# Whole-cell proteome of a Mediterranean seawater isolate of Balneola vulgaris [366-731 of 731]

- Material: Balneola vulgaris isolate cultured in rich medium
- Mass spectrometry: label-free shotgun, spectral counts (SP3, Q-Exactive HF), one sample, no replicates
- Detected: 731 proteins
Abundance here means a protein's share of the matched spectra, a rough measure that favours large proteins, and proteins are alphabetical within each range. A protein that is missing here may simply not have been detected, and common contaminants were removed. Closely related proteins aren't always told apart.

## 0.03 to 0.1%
- RNC79951.1 – RNA polymerase sigma factor RpoD/SigA
- RNC83078.1 – 50S ribosomal protein L33
- RNC83602.1 – preprotein translocase subunit SecY
- WP_018126178.1 – ParA family protein
- WP_018126179.1 – ParB/RepB/Spo0J family partition protein
- WP_018126184.1 – serine/threonine-protein phosphatase
- WP_018126186.1 – DNA polymerase I
- WP_018126195.1 – transcription termination factor Rho
- WP_018126208.1 – insulinase family protein
- WP_018126224.1 – ribose 5-phosphate isomerase B
- WP_018126233.1 – efflux RND transporter periplasmic adaptor subunit
- WP_018126234.1 – ABC transporter ATP-binding protein
- WP_018126235.1 – hypothetical protein
- WP_018126243.1 – UvrD-helicase domain-containing protein
- WP_018126250.1 – mucoidy inhibitor MuiA family protein
- WP_018126284.1 – deoxynucleoside kinase
- WP_018126286.1 – phosphate acyltransferase PlsX
- WP_018126289.1 – 3-oxoacyl-[acyl-carrier-protein] reductase
- WP_018126311.1 – AmmeMemoRadiSam system protein B
- WP_018126323.1 – hypothetical protein
- WP_018126348.1 – tetratricopeptide repeat protein
- WP_018126357.1 – translation initiation factor IF-3
- WP_018126363.1 – hypothetical protein
- WP_018126367.1 – ParA family protein
- WP_018126372.1 – hypothetical protein
- WP_018126382.1 – hypothetical protein
- WP_018126383.1 – carboxypeptidase regulatory-like domain-containing protein
- WP_018126389.1 – cyclic nucleotide-binding domain-containing protein
- WP_018126402.1 – MoxR family ATPase
- WP_018126403.1 – peptidylprolyl isomerase
- WP_018126405.1 – peptidylprolyl isomerase
- WP_018126420.1 – 30S ribosomal protein S6--L-glutamate ligase
- WP_018126448.1 – elongation factor P
- WP_018126449.1 – acetyl-CoA carboxylase biotin carboxyl carrier protein
- WP_018126451.1 – glycine cleavage system protein GcvH
- WP_018126466.1 – response regulator
- WP_018126473.1 – peptidylprolyl isomerase
- WP_018126479.1 – hypothetical protein
- WP_018126481.1 – DUF445 family protein
- WP_018126488.1 – YajQ family cyclic di-GMP-binding protein
- WP_018126493.1 – amidase
- WP_018126509.1 – response regulator transcription factor
- WP_018126511.1 – biotin synthase BioB
- WP_018126518.1 – replicative DNA helicase
- WP_018126529.1 – class I SAM-dependent methyltransferase
- WP_018126537.1 – Asp-tRNA(Asn)/Glu-tRNA(Gln) amidotransferase subunit GatA
- WP_018126557.1 – aldehyde dehydrogenase family protein
- WP_018126570.1 – DUF4837 family protein
- WP_018126604.1 – bacillithiol biosynthesis cysteine-adding enzyme BshC
- WP_018126608.1 – NADH-quinone oxidoreductase subunit C
- WP_018126675.1 – VWA domain-containing protein
- WP_018126696.1 – TolC family protein
- WP_018126712.1 – sigma-54-dependent Fis family transcriptional regulator
- WP_018126719.1 – PD40 domain-containing protein
- WP_018126720.1 – ribonuclease R
- WP_018126726.1 – integration host factor subunit beta
- WP_018126747.1 – carbohydrate binding family 9 domain-containing protein
- WP_018126755.1 – paraslipin
- WP_018126792.1 – phosphoribosylamine--glycine ligase
- WP_018126793.1 – triose-phosphate isomerase
- WP_018126803.1 – 5-(carboxyamino)imidazole ribonucleotide synthase
- WP_018126807.1 – molecular chaperone DnaJ
- WP_018126808.1 – nucleotide exchange factor GrpE
- WP_018126850.1 – phospho-sugar mutase
- WP_018126863.1 – M28 family peptidase
- WP_018126870.1 – biopolymer transporter ExbD
- WP_018126877.1 – 30S ribosomal protein S18
- WP_018126882.1 – NADH-quinone oxidoreductase subunit L
- WP_018126896.1 – 30S ribosomal protein S20
- WP_018126933.1 – MoxR family ATPase
- WP_018126938.1 – heavy metal translocating P-type ATPase
- WP_018126969.1 – sigma-54-dependent Fis family transcriptional regulator
- WP_018126987.1 – TonB-dependent receptor
- WP_018126997.1 – M20/M25/M40 family metallo-hydrolase
- WP_018127011.1 – 23S rRNA (guanosine(2251)-2'-O)-methyltransferase RlmB
- WP_018127019.1 – DUF4412 domain-containing protein
- WP_018127020.1 – tRNA 2-thiouridine(34) synthase MnmA
- WP_018127026.1 – DNA polymerase III subunit alpha
- WP_018127028.1 – LysR family transcriptional regulator
- WP_018127049.1 – HDIG domain-containing protein
- WP_018127082.1 – cytochrome c3 family protein
- WP_018127087.1 – hypothetical protein
- WP_018127088.1 – hypothetical protein
- WP_018127105.1 – nucleotide sugar dehydrogenase
- WP_018127131.1 – N-acetylneuraminate synthase family protein
- WP_018127149.1 – hypothetical protein
- WP_018127154.1 – RidA family protein
- WP_018127156.1 – hypothetical protein
- WP_018127157.1 – cystathionine gamma-synthase
- WP_018127172.1 – aminopeptidase
- WP_018127180.1 – protein translocase subunit SecF
- WP_018127194.1 – adenosine kinase
- WP_018127201.1 – YihA family ribosome biogenesis GTP-binding protein
- WP_018127205.1 – OsmC family protein
- WP_018127226.1 – response regulator
- WP_018127230.1
- WP_018127231.1 – S41 family peptidase
- WP_018127238.1 – division/cell wall cluster transcriptional repressor MraZ
- WP_018127242.1 – UDP-N-acetylmuramoyl-L-alanyl-D-glutamate--2,6-diaminopimelate ligase
- WP_018127256.1 – DUF4856 domain-containing protein
- WP_018127278.1 – amidohydrolase
- WP_018127316.1 – TlpA family protein disulfide reductase
- WP_018127323.1 – amidohydrolase family protein
- WP_018127328.1 – PAS domain S-box protein
- WP_018127331.1 – hypothetical protein
- WP_018127337.1 – alkaline phosphatase family protein
- WP_018127353.1 – pyridoxal phosphate-dependent aminotransferase
- WP_018127367.1 – preprotein translocase subunit YajC
- WP_018127384.1 – YpdA family putative bacillithiol disulfide reductase
- WP_018127392.1 – ABC transporter ATP-binding protein
- WP_018127393.1 – SPOR domain-containing protein
- WP_018127419.1 – YebC/PmpR family DNA-binding transcriptional regulator
- WP_018127422.1 – protein BatD
- WP_018127438.1 – TIGR03545 family protein
- WP_018127466.1 – 50S ribosomal protein L34
- WP_018127468.1 – membrane protein insertase YidC
- WP_018127476.1 – malate dehydrogenase
- WP_018127491.1 – phosphoribosylformylglycinamidine synthase subunit PurS
- WP_018127495.1 – rhodanese-like domain-containing protein
- WP_018127496.1 – transcription termination factor Rho
- WP_018127498.1 – hypothetical protein
- WP_018127508.1 – HD domain-containing protein
- WP_018127509.1 – 4-(cytidine 5'-diphospho)-2-C-methyl-D-erythritol kinase
- WP_018127524.1 – DNA translocase FtsK
- WP_018127525.1 – 2-phosphosulfolactate phosphatase
- WP_018127526.1 – glycine cleavage system aminomethyltransferase GcvT
- WP_018127527.1 – Mrp/NBP35 family ATP-binding protein
- WP_018127547.1 – TerB family tellurite resistance protein
- WP_018127556.1 – excinuclease ABC subunit UvrA
- WP_018127565.1 – hypothetical protein
- WP_018127580.1 – serine hydrolase
- WP_018127597.1 – porphobilinogen synthase
- WP_018127602.1 – aspartate aminotransferase family protein
- WP_018127629.1 – acetyl-CoA carboxylase biotin carboxyl carrier protein subunit
- WP_018127630.1 – UDP-N-acetylglucosamine 1-carboxyvinyltransferase
- WP_018127644.1 – Na/Pi cotransporter family protein
- WP_018127659.1 – DUF4900 domain-containing protein
- WP_018127665.1 – molecular chaperone
- WP_018127683.1 – carbohydrate binding family 9 domain-containing protein
- WP_018127692.1 – cysteine--tRNA ligase
- WP_018127694.1 – phosphoribosyl-AMP cyclohydrolase
- WP_018127698.1 – DEAD/DEAH box helicase
- WP_018127699.1 – hypothetical protein
- WP_018127713.1 – 1,4-dihydroxy-2-naphthoyl-CoA synthase
- WP_018127736.1 – S1/P1 nuclease
- WP_018127738.1 – Ig-like domain-containing protein
- WP_018127743.1 – long-chain fatty acid--CoA ligase
- WP_018127744.1 – transcriptional repressor
- WP_018127757.1 – acetyl-CoA carboxylase carboxyltransferase subunit beta
- WP_018127764.1 – hypothetical protein
- WP_018127767.1 – azurin
- WP_018127771.1 – enoyl-CoA hydratase/isomerase family protein
- WP_018127775.1 – thymidine phosphorylase
- WP_018127786.1 – aminotransferase class V-fold PLP-dependent enzyme
- WP_018127805.1 – OmpH family outer membrane protein
- WP_018127813.1 – amidohydrolase family protein
- WP_018127818.1 – thioredoxin family protein
- WP_018127828.1 – lysine-sensitive aspartokinase 3
- WP_018127839.1 – SDR family oxidoreductase
- WP_018127860.1 – DNA-directed RNA polymerase subunit omega
- WP_018127866.1 – 3-methyl-2-oxobutanoate hydroxymethyltransferase
- WP_018127868.1 – bifunctional demethylmenaquinone methyltransferase/2-methoxy-6-polyprenyl-1,4-benzoquinol methylase UbiE
- WP_018127872.1 – helix-turn-helix domain-containing protein
- WP_018127873.1 – NAD-dependent DNA ligase LigA
- WP_018127943.1 – hypothetical protein
- WP_018127947.1 – signal peptidase I
- WP_018127951.1 – hypothetical protein
- WP_018127966.1 – OsmC family protein
- WP_018127976.1 – outer membrane beta-barrel protein
- WP_018127995.1 – long-chain fatty acid--CoA ligase
- WP_018127999.1 – M61 family metallopeptidase
- WP_018128002.1 – phenylacetate-CoA oxygenase subunit PaaC
- WP_018128007.1 – hypothetical protein
- WP_018128015.1 – enoyl-CoA hydratase/isomerase family protein
- WP_018128026.1 – acyl-CoA dehydrogenase family protein
- WP_018128032.1 – GatB/YqeY domain-containing protein
- WP_018128044.1 – mannose-1-phosphate guanylyltransferase
- WP_018128059.1 – adenylate kinase
- WP_018128076.1 – hypothetical protein
- WP_018128086.1 – amidohydrolase family protein
- WP_018128095.1 – TonB-dependent receptor
- WP_018128110.1 – signal recognition particle-docking protein FtsY
- WP_018128119.1 – 4-hydroxyphenylpyruvate dioxygenase
- WP_018128129.1 – PQQ-dependent sugar dehydrogenase
- WP_018128133.1 – tRNA preQ1(34) S-adenosylmethionine ribosyltransferase-isomerase QueA
- WP_018128144.1 – DivIVA domain-containing protein
- WP_018128148.1 – Nif3-like dinuclear metal center hexameric protein
- WP_018128165.1 – Hsp33 family molecular chaperone HslO
- WP_018128172.1 – lipoyl synthase
- WP_018128200.1 – hypoxanthine phosphoribosyltransferase
- WP_018128203.1 – bifunctional phosphoglucose/phosphomannose isomerase
- WP_018128211.1 – histidine--tRNA ligase
- WP_018128218.1 – VOC family protein
- WP_018128222.1 – superoxide dismutase family protein
- WP_018128224.1 – aspartate-semialdehyde dehydrogenase
- WP_018128228.1 – TonB-dependent receptor plug domain-containing protein
- WP_018128238.1 – YtxH domain-containing protein
- WP_018128248.1 – orotidine-5'-phosphate decarboxylase
- WP_018128261.1 – VCBS repeat-containing protein
- WP_018128274.1 – TIGR01777 family oxidoreductase
- WP_018128297.1 – glutamine-hydrolyzing carbamoyl-phosphate synthase small subunit
- WP_018128326.1 – chorismate synthase
- WP_018128333.1 – ATP-dependent Clp endopeptidase proteolytic subunit ClpP
- WP_018128348.1 – rhodanese-related sulfurtransferase
- WP_018128352.1 – gamma carbonic anhydrase family protein
- WP_018128356.1 – quinolinate synthase NadA
- WP_018128359.1 – serine hydrolase
- WP_018128376.1 – hypothetical protein
- WP_018128378.1 – DsbA family oxidoreductase
- WP_018128380.1 – M28 family peptidase
- WP_018128397.1 – mechanosensitive ion channel family protein
- WP_018128399.1 – BrxA/BrxB family bacilliredoxin
- WP_018128413.1 – energy transducer TonB
- WP_018128416.1 – DUF1015 domain-containing protein
- WP_018128417.1 – 3-phosphoserine/phosphohydroxythreonine transaminase
- WP_018128423.1 – beta-ketoacyl-ACP synthase II
- WP_018128519.1 – amidohydrolase
- WP_018128533.1 – hypothetical protein
- WP_018128540.1 – 4-hydroxy-3-methylbut-2-enyl diphosphate reductase
- WP_018128541.1 – chromosome segregation protein SMC
- WP_018128574.1 – translation initiation factor IF-1
- WP_018128575.1 – type I methionyl aminopeptidase
- WP_018128579.1 – 50S ribosomal protein L18
- WP_018128609.1 – peptide chain release factor 3
- WP_018128622.1 – bifunctional chorismate mutase/prephenate dehydrogenase
- WP_026167125.1 – DEAD/DEAH box helicase
- WP_026167158.1 – paraslipin
- WP_026167162.1 – Asp-tRNA(Asn)/Glu-tRNA(Gln) amidotransferase subunit GatB
- WP_026167223.1 – short chain dehydrogenase
- WP_026167241.1 – aminopeptidase P N-terminal domain-containing protein
- WP_026167243.1 – DUF4270 family protein
- WP_026167251.1 – hypothetical protein
- WP_026167291.1 – outer membrane lipoprotein-sorting protein
- WP_026167292.1 – histidinol dehydrogenase
- WP_026167294.1 – M28 family peptidase
- WP_026167321.1 – tRNA guanosine(34) transglycosylase Tgt
- WP_040368014.1 – hypothetical protein
- WP_040368023.1 – DNA mismatch repair endonuclease MutL
- WP_040368036.1 – SIMPL domain-containing protein
- WP_040368176.1 – ATP-binding cassette domain-containing protein
- WP_040368196.1 – glycosyltransferase
- WP_040368527.1 – acylase
- WP_040368560.1 – DNA polymerase/3'-5' exonuclease PolX
- WP_051069981.1 – pyridoxal-phosphate dependent enzyme
- WP_051069983.1 – insulinase family protein
- WP_066218325.1 – 30S ribosomal protein S3
- WP_066218424.1 – 50S ribosomal protein L11
- WP_066219554.1 – recombinase RecA
- WP_066221710.1 – 30S ribosomal protein S16
- WP_071594788.1 – 50S ribosomal protein L32
- WP_071594798.1 – PorT family protein
- WP_071594809.1 – amidohydrolase family protein
- WP_083902096.1 – polyamine aminopropyltransferase
- WP_083902114.1 – SusC/RagA family TonB-linked outer membrane protein
- WP_157464704.1 – DUF883 family protein
- WP_157464713.1 – hypothetical protein
- WP_157464733.1 – cell division protein FtsZ
- WP_157464744.1 – hypothetical protein
- WP_157464754.1 – hypothetical protein
- WP_157464755.1 – hypothetical protein
- WP_157464773.1 – amino acid carrier protein
- WP_157464776.1 – peptide chain release factor 1
- WP_157464799.1 – DUF4097 family beta strand repeat protein
- WP_157464807.1 – hypothetical protein
- WP_157464813.1 – OmpH family outer membrane protein
- WP_157464814.1 – serine hydrolase
- WP_157464826.1 – hypothetical protein
- WP_157464832.1 – YncE family protein
- WP_157464839.1 – prolyl oligopeptidase family serine peptidase
- WP_157464854.1 – MCE family protein
- WP_157464867.1 – hypothetical protein
- WP_169331271.1 – DinB family protein
- WP_169331292.1 – branched-chain amino acid aminotransferase
- WP_169331294.1 – amidohydrolase family protein

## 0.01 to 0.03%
- RNC79978.1 – DUF3467 domain-containing protein
- RNC83621.1 – 50S ribosomal protein L3
- RNC83758.1 – chromosome segregation protein SMC
- RNC83941.1 – glucose-1-phosphate thymidylyltransferase
- RNC84495.1 – glutamate--tRNA ligase
- WP_018126281.1 – polyprenyl synthetase family protein
- WP_018126294.1 – thymidylate synthase
- WP_018126321.1 – D-aminoacylase
- WP_018126350.1 – TIGR00282 family metallophosphoesterase
- WP_018126354.1 – phenylalanine--tRNA ligase subunit alpha
- WP_018126380.1 – translation initiation factor
- WP_018126392.1 – hypothetical protein
- WP_018126407.1 – thymidine kinase
- WP_018126417.1 – response regulator
- WP_018126504.1 – ribosome-associated translation inhibitor RaiA
- WP_018126516.1 – tRNA (N(6)-L-threonylcarbamoyladenosine(37)-C(2))-methylthiotransferase MtaB
- WP_018126527.1 – GWxTD domain-containing protein
- WP_018126593.1 – peptidoglycan editing factor PgeF
- WP_018126610.1 – NAD(P)H-dependent oxidoreductase subunit E
- WP_018126682.1 – M42 family metallopeptidase
- WP_018126695.1 – ABC transporter substrate-binding protein
- WP_018126701.1 – ATP synthase F0 subunit C
- WP_018126721.1 – hypothetical protein
- WP_018126788.1 – DUF885 family protein
- WP_018126843.1 – cytochrome c biogenesis protein CcsA
- WP_018126844.1 – cytochrome c maturation protein CcmE
- WP_018126859.1 – PD40 domain-containing protein
- WP_018126869.1 – thiamine-phosphate kinase
- WP_018126957.1 – cadherin repeat domain-containing protein
- WP_018126968.1 – Lrp/AsnC family transcriptional regulator
- WP_018126976.1 – quinone-dependent dihydroorotate dehydrogenase
- WP_018127066.1 – SRPBCC domain-containing protein
- WP_018127185.1 – 3-deoxy-7-phosphoheptulonate synthase
- WP_018127198.1 – hypothetical protein
- WP_018127227.1 – PAS domain S-box protein
- WP_018127265.1 – metal-dependent transcriptional regulator
- WP_018127351.1 – 16S rRNA (guanine(966)-N(2))-methyltransferase RsmD
- WP_018127397.1 – transporter substrate-binding domain-containing protein
- WP_018127430.1 – pantoate--beta-alanine ligase
- WP_018127473.1 – YbaB/EbfC family nucleoid-associated protein
- WP_018127517.1 – biopolymer transporter ExbD
- WP_018127521.1 – hypothetical protein
- WP_018127575.1 – DUF3127 domain-containing protein
- WP_018127581.1 – cytidine deaminase
- WP_018127593.1 – hydroxymethylbilane synthase
- WP_018127596.1 – oxygen-dependent coproporphyrinogen oxidase
- WP_018127633.1 – ATP-dependent protease ATPase subunit HslU
- WP_018127647.1 – 2'-deoxycytidine 5'-triphosphate deaminase
- WP_018127680.1 – amidohydrolase family protein
- WP_018127756.1
- WP_018127808.1 – 6,7-dimethyl-8-ribityllumazine synthase
- WP_018127897.1 – insulinase family protein
- WP_018127913.1 – hypothetical protein
- WP_018127956.1 – histidinol-phosphate transaminase
- WP_018127958.1 – imidazoleglycerol-phosphate dehydratase HisB
- WP_018127960.1 – 1-(5-phosphoribosyl)-5-[(5-phosphoribosylamino)methylideneamino]imidazole-4-carboxamide isomerase
- WP_018127970.1 – ankyrin repeat domain-containing protein
- WP_018128027.1 – excinuclease ABC subunit UvrB
- WP_018128104.1 – tetratricopeptide repeat protein
- WP_018128143.1 – purine-nucleoside phosphorylase
- WP_018128150.1 – SsrA-binding protein SmpB
- WP_018128212.1 – sodium:proton antiporter
- WP_018128255.1 – 3-phosphoshikimate 1-carboxyvinyltransferase
- WP_018128299.1 – porin family protein
- WP_018128304.1 – ABC transporter substrate-binding protein
- WP_018128328.1 – LysM peptidoglycan-binding domain-containing protein
- WP_018128346.1 – alpha/beta hydrolase
- WP_018128353.1 – thioredoxin domain-containing protein
- WP_018128422.1 – phytoene desaturase
- WP_018128446.1 – preprotein translocase subunit SecE
- WP_018128489.1 – cold shock domain-containing protein
- WP_018128502.1 – glycosyltransferase
- WP_018128534.1 – hypothetical protein
- WP_018128542.1 – ribosome recycling factor
- WP_026167165.1 – heavy metal-binding domain-containing protein
- WP_026167218.1 – 16S rRNA (cytosine(1402)-N(4))-methyltransferase RsmH
- WP_026167296.1 – methionyl-tRNA formyltransferase
- WP_026167300.1 – tRNA uridine-5-carboxymethylaminomethyl(34) synthesis enzyme MnmG
- WP_026167343.1 – amidase
- WP_040368046.1 – thioredoxin domain-containing protein
- WP_040368515.1 – D-alanine--D-alanine ligase
- WP_066216319.1
- WP_066218379.1 – biopolymer transporter ExbD
- WP_066223219.1 – deoxyribose-phosphate aldolase
- WP_076782615.1 – 4Fe-4S binding protein
- WP_157464694.1 – DUF4920 domain-containing protein
- WP_157464731.1 – PhoH family protein
- WP_157464746.1 – hypothetical protein
- WP_157464774.1 – hypothetical protein
- WP_157464778.1 – DsrE family protein
- WP_157464788.1 – SusC/RagA family TonB-linked outer membrane protein
- WP_157464833.1 – response regulator